Chlorocebus sabaeus DENND4C – DENN domain containing 4C

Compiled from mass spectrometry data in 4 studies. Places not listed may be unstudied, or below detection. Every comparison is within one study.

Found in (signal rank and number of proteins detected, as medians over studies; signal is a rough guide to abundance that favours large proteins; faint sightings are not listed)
- Vero E6 cells | no. 2000 of 5100 (2 studies, 1000 to 3000)
- COS-7 cells | no. 2800 of 7900 (1 study)
- Vero E6 cells (Chlorocebus sabaeus with Severe acute respiratory syndrome coronavirus 2) | no. 3000 of 4400 (3 studies, 1600 to 3000)